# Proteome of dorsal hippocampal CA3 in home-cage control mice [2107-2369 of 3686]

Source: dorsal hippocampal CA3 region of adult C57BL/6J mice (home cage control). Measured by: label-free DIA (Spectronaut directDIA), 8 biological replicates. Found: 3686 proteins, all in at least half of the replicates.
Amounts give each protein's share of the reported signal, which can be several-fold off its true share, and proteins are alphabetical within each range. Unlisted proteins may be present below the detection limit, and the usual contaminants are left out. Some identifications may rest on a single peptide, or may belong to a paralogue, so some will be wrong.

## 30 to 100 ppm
- Acbd3 (Golgi resident protein GCP60) [Q8BMP6]
- Acbd6 (Acyl-CoA-binding domain-containing protein 6) [Q9D061]
- Adcy1 (Adenylate cyclase type 1) [O88444]
- Adcy5 (Adenylate cyclase type 5) [P84309]
- Adprs (ADP-ribosylhydrolase ARH3) [Q8CG72]
- Agfg2 (Arf-GAP domain and FG repeat-containing protein 2) [Q80WC7]
- Agpat5 (1-acyl-sn-glycerol-3-phosphate acyltransferase epsilon) [Q9D1E8]
- Ahsg (Alpha-2-HS-glycoprotein) [P29699]
- Aimp2 (Aminoacyl tRNA synthase complex-interacting multifunctional protein 2) [Q8R010]
- Akt1s1 (Proline-rich AKT1 substrate 1) [Q9D1F4]
- Akt3 (RAC-gamma serine/threonine-protein kinase) [Q9WUA6]
- Apeh (Acylamino-acid-releasing enzyme) [Q8R146]
- Api5 (Apoptosis inhibitor 5) [O35841]
- Arfgef3 (Brefeldin A-inhibited guanine nucleotide-exchange protein 3) [Q3UGY8]
- Arhgap35 (Rho GTPase-activating protein 35) [Q91YM2]
- Arl6 (ADP-ribosylation factor-like protein 6) [O88848]
- Arl8a (ADP-ribosylation factor-like protein 8A) [Q8VEH3]
- Asl (Argininosuccinate lyase) [Q91YI0]
- Atg7 (Ubiquitin-like modifier-activating enzyme ATG7) [Q9D906]
- Atl2 (Atlastin-2) [Q6PA06]
- Atp2c1 (Calcium-transporting ATPase type 2C member 1) [Q80XR2]
- Atp6v1g1 (V-type proton ATPase subunit G 1) [Q9CR51]
- Avl9 (Late secretory pathway protein AVL9 homolog) [Q80U56]
- Babam2 (BRISC and BRCA1-A complex member 2) [Q8K3W0]
- Bax (Apoptosis regulator BAX) [Q07813]
- Bcat2 (Branched-chain-amino-acid aminotransferase, mitochondrial) [O35855]
- Bckdhb (2-oxoisovalerate dehydrogenase subunit beta, mitochondrial) [Q6P3A8]
- Bola2 (BolA-like protein 2) [Q8BGS2]
- Ca14 (Carbonic anhydrase 14) [Q9WVT6]
- Cacng3 (Voltage-dependent calcium channel gamma-3 subunit) [Q9JJV5]
- Camkk2 (Calcium/calmodulin-dependent protein kinase kinase 2) [Q8C078]
- Capn1 (Calpain-1 catalytic subunit) [O35350]
- Cbx3 (Chromobox protein homolog 3) [P23198]
- Cd38 (ADP-ribosyl cyclase/cyclic ADP-ribose hydrolase 1) [P56528]
- Cdh13 (Cadherin-13) [Q9WTR5]
- Cfap418 (Cilia- and flagella-associated protein 418) [Q3UJP5]
- Chmp1a (Charged multivesicular body protein 1a) [Q921W0]
- Chmp6 (Charged multivesicular body protein 6) [P0C0A3]
- Ciapin1 (Anamorsin) [Q8WTY4]
- Cisd2 (CDGSH iron-sulfur domain-containing protein 2) [Q9CQB5]
- Ckap4 (Cytoskeleton-associated protein 4) [Q8BMK4]
- Clmn (Calmin) [Q8C5W0]
- Cmtm5 (CKLF-like MARVEL transmembrane domain-containing protein 5) [Q9D6G9]
- Cnnm1 (Metal transporter CNNM1) [Q0GA42]
- Cntfr (Ciliary neurotrophic factor receptor subunit alpha) [O88507]
- Col4a2 (Collagen alpha-2(IV) chain) [P08122]
- Comt (Catechol O-methyltransferase) [O88587]
- Copb1 (Coatomer subunit beta) [Q9JIF7]
- Cope (Coatomer subunit epsilon) [O89079]
- Copg1 (Coatomer subunit gamma-1) [Q9QZE5]
- Cops6 (COP9 signalosome complex subunit 6) [O88545]
- Coq9 (Ubiquinone biosynthesis protein COQ9, mitochondrial) [Q8K1Z0]
- Cox6a1 (Cytochrome c oxidase subunit 6A1, mitochondrial) [P43024]
- Cpsf6 (Cleavage and polyadenylation specificity factor subunit 6) [Q6NVF9]
- Creld1 (Protein disulfide isomerase Creld1) [Q91XD7]
- Cryz (Quinone oxidoreductase) [P47199]
- Cryzl1 (Quinone oxidoreductase-like protein 1) [Q921W4]
- Ctnna1 (Catenin alpha-1) [P26231]
- Ctnnd1 (Catenin delta-1) [P30999]
- Cul1 (Cullin-1) [Q9WTX6]
- Cyth1 (Cytohesin-1) [Q9QX11]
- Czib (CXXC motif containing zinc binding protein) [Q8BHG2]
- Daam1 (Disheveled-associated activator of morphogenesis 1) [Q8BPM0]
- Daam2 (Disheveled-associated activator of morphogenesis 2) [Q80U19]
- Dctn6 (Dynactin subunit 6) [Q9WUB4]
- Dcun1d1 (DCN1-like protein 1) [Q9QZ73]
- Denr (Density-regulated protein) [Q9CQJ6]
- Dgkq (Diacylglycerol kinase theta) [Q6P5E8]
- Dglucy (D-glutamate cyclase, mitochondrial) [Q8BH86]
- Dhrs4 (Dehydrogenase/reductase SDR family member 4) [Q99LB2]
- Dlgap2 (Disks large-associated protein 2) [Q8BJ42]
- Dmac2l (ATP synthase subunit s, mitochondrial) [Q9CRA7]
- Dmwd (Dystrophia myotonica WD repeat-containing protein) [Q08274]
- Dnajb4 (DnaJ homolog subfamily B member 4) [Q9D832]
- Drap1 (Dr1-associated corepressor) [Q9D6N5]
- Drg1 (Developmentally-regulated GTP-binding protein 1) [P32233]
- Dtna (Dystrobrevin alpha) [Q9D2N4]
- Dync1i2 (Cytoplasmic dynein 1 intermediate chain 2) [O88487]
- Eftud2 (116 kDa U5 small nuclear ribonucleoprotein component) [O08810]
- Eif2s2 (Eukaryotic translation initiation factor 2 subunit 2) [Q99L45]
- Eif3l (Eukaryotic translation initiation factor 3 subunit L) [Q8QZY1]
- Eif4g1 (Eukaryotic translation initiation factor 4 gamma 1) [Q6NZJ6]
- Elp1 (Elongator complex protein 1) [Q7TT37]
- Emb (Embigin) [P21995]
- Emc8 (ER membrane protein complex subunit 8) [O70378]
- Emd (Emerin) [O08579]
- Ermp1 (Endoplasmic reticulum metallopeptidase 1) [Q3UVK0]
- Erp44 (Endoplasmic reticulum resident protein 44) [Q9D1Q6]
- Exoc3 (Exocyst complex component 3) [Q6KAR6]
- Exoc5 (Exocyst complex component 5) [Q3TPX4]
- Faf2 (FAS-associated factor 2) [Q3TDN2]
- Fbl (rRNA 2'-O-methyltransferase fibrillarin) [P35550]
- Fbxo22 (F-box only protein 22) [Q78JE5]
- Fcsk (L-fucose kinase) [Q7TMC8]
- Fgd5 (FYVE, RhoGEF and PH domain-containing protein 5) [Q80UZ0]
- Fhl2 (Four and a half LIM domains protein 2) [O70433]
- Fuom (Fucose mutarotase) [Q8R2K1]
- Fxyd6 (FXYD domain-containing ion transport regulator 6) [Q9D164]
- Gde1 (Glycerophosphodiester phosphodiesterase 1) [Q9JL56]
- Gjc3 (Gap junction gamma-3 protein) [Q921C1]
- Glyr1 (Cytokine-like nuclear factor N-PAC) [Q922P9]
- Gmpr2 (GMP reductase 2) [Q99L27]
- Gng10 (Guanine nucleotide-binding protein G(I)/G(S)/G(O) subunit gamma-10) [Q9CXP8]
- Gnpda1 (Glucosamine-6-phosphate deaminase 1) [O88958]
- Gpcpd1 (Glycerophosphocholine phosphodiesterase GPCPD1) [Q8C0L9]
- Gstz1 (Maleylacetoacetate isomerase) [Q9WVL0]
- Gtpbp1 (GTP-binding protein 1) [O08582]
- Hcn1 (Potassium/sodium hyperpolarization-activated cyclic nucleotide-gated channel 1) [O88704]
- Hdlbp (Vigilin) [Q8VDJ3]
- Homer2 (Homer protein homolog 2) [Q9QWW1]
- Hsd17b11 (Estradiol 17-beta-dehydrogenase 11) [Q9EQ06]
- Idi1 (Isopentenyl-diphosphate Delta-isomerase 1) [P58044]
- Ildr2 (Immunoglobulin-like domain-containing receptor 2) [B5TVM2]
- Inpp5j (Phosphatidylinositol 4,5-bisphosphate 5-phosphatase A) [P59644]
- Ipo4 (Importin-4) [Q8VI75]
- Iqsec3 (IQ motif and SEC7 domain-containing protein 3) [Q3TES0]
- Iscu (Iron-sulfur cluster assembly enzyme ISCU) [Q9D7P6]
- Itgav (Integrin alpha-V) [P43406]
- Itm2b (Integral membrane protein 2B) [O89051]
- Kcna2 (Potassium voltage-gated channel subfamily A member 2) [P63141]
- Kcnab1 (Voltage-gated potassium channel subunit beta-1) [P63143]
- Kcnc1 (Voltage-gated potassium channel KCNC1) [P15388]
- Kcnc3 (Voltage-gated potassium channel KCNC3) [Q63959]
- Kcnj6 (G protein-activated inward rectifier potassium channel 2) [P48542]
- Kctd4 (BTB/POZ domain-containing protein KCTD4) [Q9D7X1]
- Kgd4 (Alpha-ketoglutarate dehydrogenase component 4) [Q9CQX8]
- Kyat3 (Kynurenine--oxoglutarate transaminase 3) [Q71RI9]
- Lamtor1 (Ragulator complex protein LAMTOR1) [Q9CQ22]
- Letmd1 (LETM1 domain-containing protein 1) [Q924L1]
- Lgals1 (Galectin-1) [P16045]
- Lrrc8a (Volume-regulated anion channel subunit LRRC8A) [Q80WG5]
- Lrrtm1 (Leucine-rich repeat transmembrane neuronal protein 1) [Q8K377]
- Lsm4 (U6 snRNA-associated Sm-like protein LSm4) [Q9QXA5]
- Luc7l3 (Luc7-like protein 3) [Q5SUF2]
- Lztfl1 (Leucine zipper transcription factor-like protein 1) [Q9JHQ5]
- Man2c1 (Alpha-mannosidase 2C1) [Q91W89]
- Manf (Mesencephalic astrocyte-derived neurotrophic factor) [Q9CXI5]
- Mapk10 (Mitogen-activated protein kinase 10) [Q61831]
- Marcksl1 (MARCKS-related protein) [P28667]
- Me2 (NAD-dependent malic enzyme, mitochondrial) [Q99KE1]
- Mrps34 (Small ribosomal subunit protein mS34) [Q9JIK9]
- Mtfr1l (Mitochondrial fission regulator 1-like) [Q9CWE0]
- Mtmr9 (Myotubularin-related protein 9) [Q9Z2D0]
- Mtnd5 (NADH-ubiquinone oxidoreductase chain 5) [P03921]
- Nat14 (Probable N-acetyltransferase 14) [Q8BVG8]
- Ncln (BOS complex subunit NCLN) [Q8VCM8]
- Ncstn (Nicastrin) [P57716]
- Ndufaf3 (NADH dehydrogenase [ubiquinone] 1 alpha subcomplex assembly factor 3) [Q9JKL4]
- Ndufs6 (NADH dehydrogenase [ubiquinone] iron-sulfur protein 6, mitochondrial) [P52503]
- Nisch (Nischarin) [Q80TM9]
- Nme3 (Nucleoside diphosphate kinase 3) [Q9WV85]
- Nmt2 (Glycylpeptide N-tetradecanoyltransferase 2) [O70311]
- Nop56 (Nucleolar protein 56) [Q9D6Z1]
- Nrip3 (Nuclear receptor-interacting protein 3) [Q9JJR9]
- Nudcd3 (NudC domain-containing protein 3) [Q8R1N4]
- Ocrl (Inositol polyphosphate 5-phosphatase OCRL) [Q6NVF0]
- Pak3 (Serine/threonine-protein kinase PAK 3) [Q61036]
- Pde4d (3',5'-cyclic-AMP phosphodiesterase 4D) [Q01063]
- Pde6d (Retinal rod rhodopsin-sensitive cGMP 3',5'-cyclic phosphodiesterase subunit delta) [O55057]
- Pdpr (Pyruvate dehydrogenase phosphatase regulatory subunit, mitochondrial) [Q7TSQ8]
- Pef1 (Peflin) [Q8BFY6]
- Pfdn5 (Prefoldin subunit 5) [Q9WU28]
- Pgam2 (Phosphoglycerate mutase 2) [O70250]
- Pgam5 (Serine/threonine-protein phosphatase PGAM5, mitochondrial) [Q8BX10]
- Picalm (Phosphatidylinositol-binding clathrin assembly protein) [Q7M6Y3]
- Pick1 (PRKCA-binding protein) [Q62083]
- Pik3c3 (Phosphatidylinositol 3-kinase catalytic subunit type 3) [Q6PF93]
- Pik3r4 (Phosphoinositide 3-kinase regulatory subunit 4) [Q8VD65]
- Plaa (Phospholipase A-2-activating protein) [P27612]
- Ppm1b (Protein phosphatase 1B) [P36993]
- Ppm1f (Protein phosphatase 1F) [Q8CGA0]
- Ppp2r5a (Serine/threonine-protein phosphatase 2A 56 kDa regulatory subunit alpha isoform) [Q6PD03]
- Ppp2r5b (Serine/threonine-protein phosphatase 2A 56 kDa regulatory subunit beta isoform) [Q6PD28]
- Psip1 (PC4 and SFRS1-interacting protein) [Q99JF8]
- Ptgr3 (Prostaglandin reductase-3) [Q8BGC4]
- Ptk2 (Focal adhesion kinase 1) [P34152]
- Ptpn23 (Tyrosine-protein phosphatase non-receptor type 23) [Q6PB44]
- Q8VE95 (UPF0598 protein C8orf82 homolog)
- Qars1 (Glutamine--tRNA ligase) [Q8BML9]
- Rab15 (Ras-related protein Rab-15) [Q8K386]
- Rabep1 (Rab GTPase-binding effector protein 1) [O35551]
- Rabgap1 (Rab GTPase-activating protein 1) [A2AWA9]
- Rabggtb (Geranylgeranyl transferase type-2 subunit beta) [P53612]
- Rac3 (Ras-related C3 botulinum toxin substrate 3) [P60764]
- Rae1 (mRNA export factor) [Q8C570]
- Rasa3 (Ras GTPase-activating protein 3) [Q60790]
- Rasgrp1 (RAS guanyl-releasing protein 1) [Q9Z1S3]
- Rbm39 (RNA-binding protein 39) [Q8VH51]
- Rcn2 (Reticulocalbin-2) [Q8BP92]
- Reep1 (Receptor expression-enhancing protein 1) [Q8BGH4]
- Reep2 (Receptor expression-enhancing protein 2) [Q8VCD6]
- Retreg3 (Reticulophagy regulator 3) [Q9CQV4]
- Ric8a (Chaperone Ric-8A) [Q3TIR3]
- Rmdn1 (Regulator of microtubule dynamics protein 1) [Q9DCV4]
- Rmdn3 (Regulator of microtubule dynamics protein 3) [Q3UJU9]
- Rnf141 (RING finger protein 141) [Q99MB7]
- RtcA (RNA 3'-terminal phosphate cyclase) [Q9D7H3]
- S1pr1 (Sphingosine 1-phosphate receptor 1) [O08530]
- Sarm1 (NAD(+) hydrolase SARM1) [Q6PDS3]
- Sart3 (Spliceosome associated factor 3, U4/U6 recycling protein) [Q9JLI8]
- Scfd1 (Sec1 family domain-containing protein 1) [Q8BRF7]
- Sema7a (Semaphorin-7A) [Q9QUR8]
- Serinc1 (Serine incorporator 1) [Q9QZI8]
- Sf3a3 (Splicing factor 3A subunit 3) [Q9D554]
- Sgsm1 (Small G protein signaling modulator 1) [Q8BPQ7]
- Shroom2 (Protein Shroom2) [A2ALU4]
- Slc27a1 (Long-chain fatty acid transport protein 1) [Q60714]
- Slc2a13 (Proton myo-inositol cotransporter) [Q3UHK1]
- Smyd5 (Protein-lysine N-trimethyltransferase SMYD5) [Q3TYX3]
- Spock1 (Testican-1) [Q62288]
- Srp68 (Signal recognition particle subunit SRP68) [Q8BMA6]
- Stim1 (Stromal interaction molecule 1) [P70302]
- Stim2 (Stromal interaction molecule 2) [P83093]
- Stxbp3 (Syntaxin-binding protein 3) [Q60770]
- Suclg2 (Succinate--CoA ligase [GDP-forming] subunit beta, mitochondrial) [Q9Z2I8]
- Syt2 (Synaptotagmin-2) [P46097]
- Tars3 (Threonine--tRNA ligase 2, cytoplasmic) [Q8BLY2]
- Tceal5 (Transcription elongation factor A protein-like 5) [Q8CCT4]
- Thnsl1 (Threonine synthase-like 1) [Q8BH55]
- Timm10b (Mitochondrial import inner membrane translocase subunit Tim10 B) [Q9WV96]
- Timm22 (Mitochondrial import inner membrane translocase subunit Tim22) [Q9CQ85]
- Tm9sf2 (Transmembrane 9 superfamily member 2) [P58021]
- Tm9sf3 (Transmembrane 9 superfamily member 3) [Q9ET30]
- Tmco1 (Calcium load-activated calcium channel) [Q921L3]
- Tmed2 (Transmembrane emp24 domain-containing protein 2) [Q9R0Q3]
- Top1 (DNA topoisomerase 1) [Q04750]
- Tppp3 (Tubulin polymerization-promoting protein family member 3) [Q9CRB6]
- Tra2a (Transformer-2 protein homolog alpha) [Q6PFR5]
- Trhde (Thyrotropin-releasing hormone-degrading ectoenzyme) [Q8K093]
- Trim32 (E3 ubiquitin-protein ligase TRIM32) [Q8CH72]
- Tsc2 (Tuberin) [Q61037]
- Tsfm (Elongation factor Ts, mitochondrial) [Q9CZR8]
- Ttc1 (Tetratricopeptide repeat protein 1) [Q91Z38]
- Ttc9b (Tetratricopeptide repeat protein 9B) [Q9D6E4]
- Ttll12 (Tubulin--tyrosine ligase-like protein 12) [Q3UDE2]
- Ttr (Transthyretin) [P07309]
- Tusc3 (Dolichyl-diphosphooligosaccharide--protein glycosyltransferase subunit TUSC3) [Q8BTV1]
- Ube2z (Ubiquitin-conjugating enzyme E2 Z) [Q3UE37]
- Ubfd1 (Ubiquitin domain-containing protein UBFD1) [Q78JW9]
- Ubqln1 (Ubiquilin-1) [Q8R317]
- Vps16 (Vacuolar protein sorting-associated protein 16 homolog) [Q920Q4]
- Vps33a (Vacuolar protein sorting-associated protein 33A) [Q9D2N9]
- Vps33b (Vacuolar protein sorting-associated protein 33B) [P59016]
- Vps52 (Vacuolar protein sorting-associated protein 52 homolog) [Q8C754]
- Vti1b (Vesicle transport through interaction with t-SNAREs homolog 1B) [O88384]
- Vwa8 (von Willebrand factor A domain-containing protein 8) [Q8CC88]
- Wdfy3 (WD repeat and FYVE domain-containing protein 3) [Q6VNB8]
- Wfs1 (Wolframin) [P56695]
- Wipi2 (WD repeat domain phosphoinositide-interacting protein 2) [Q80W47]
- Yjefn3 (YjeF N-terminal domain-containing protein 3) [F6W8I0]
- Zfr (Zinc finger RNA-binding protein) [O88532]

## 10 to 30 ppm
- Abcf2 (ATP-binding cassette sub-family F member 2) [Q99LE6]
- Aip (AH receptor-interacting protein) [O08915]
- Arhgef6 (Rho guanine nucleotide exchange factor 6) [Q8K4I3]
- Clint1 (Clathrin interactor 1) [Q99KN9]
- Ctsa (Lysosomal protective protein) [P16675]
- Hnrnpdl (Heterogeneous nuclear ribonucleoprotein D-like) [Q9Z130]
- Lnpk (Endoplasmic reticulum junction formation protein lunapark) [Q7TQ95]
- Mmab (Corrinoid adenosyltransferase MMAB) [Q9D273]
- Nucb1 (Nucleobindin-1) [Q02819]
- Slc25a10 (Mitochondrial dicarboxylate carrier) [Q9QZD8]
- Snrpa (U1 small nuclear ribonucleoprotein A) [Q62189]
- Tnpo2 (Transportin-2) [Q99LG2]